Title: RBM5 pull-down composition in R6/2 Huntington's disease model versus wild-type mouse brain

R6/2 mice express exon 1 of human huntingtin with an expanded CAG repeat and model Huntington's disease. RBM5, a regulator of alternative splicing, was immunoprecipitated with a rabbit polyclonal antibody from nuclease-treated brain lysates of R6/2 and wild-type mice, and the co-purifying proteins were compared between genotypes.

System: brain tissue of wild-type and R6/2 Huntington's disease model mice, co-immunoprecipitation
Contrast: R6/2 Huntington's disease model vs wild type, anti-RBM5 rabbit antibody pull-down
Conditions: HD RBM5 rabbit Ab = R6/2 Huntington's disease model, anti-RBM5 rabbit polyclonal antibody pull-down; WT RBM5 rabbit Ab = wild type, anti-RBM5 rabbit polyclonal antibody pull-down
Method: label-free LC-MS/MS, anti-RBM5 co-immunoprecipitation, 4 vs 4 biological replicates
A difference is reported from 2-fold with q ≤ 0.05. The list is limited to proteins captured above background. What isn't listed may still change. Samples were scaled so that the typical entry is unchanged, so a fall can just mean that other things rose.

Of 1012 proteins tested, 7 were higher and 11 lower in “HD RBM5 rabbit Ab” than in “WT RBM5 rabbit Ab”.

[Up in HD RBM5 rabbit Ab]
Clk4 | 6.9×, 4/4 agree
Macroh2a1 | 5.6×, 4/4 agree
Vim | 5.5×, 4/4 agree
Dhx9 | 5×, 4/4 agree
Nefl | 2.4×, 4/4 agree
Ccnk | 2.3×, 4/4 agree
Ddx23 | 2.1×, 4/4 agree

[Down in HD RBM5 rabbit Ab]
Prkcg | 12×, 4/4 agree
Atp2a2 | 5.4×, 4/4 agree
Dgkz | 3.3×, 4/4 agree
Nat10 | 3.1×, 4/4 agree
Rph3a | 3×, 3/3 agree
FAM120A | 2.7×, 4/4 agree
Unc13a | 2.5×, 4/4 agree
Dab2ip | 2.5×, 4/4 agree
Slc1a2 | 2.2×, 4/4 agree
Habp4 | 2.1×, 4/4 agree
Gabra1 | 2.1×, 4/4 agree

Proteins lower in the R6/2 pull-downs include the neuronal signalling and synaptic proteins Prkcg, Rph3a, Unc13a, Gabra1 and the glutamate transporter Slc1a2. Several of these are known to fall in R6/2 brain, so part of the difference may reflect lower overall levels rather than altered binding to RBM5. Vimentin, a marker of reactive astrocytes, is higher in the R6/2 pull-downs.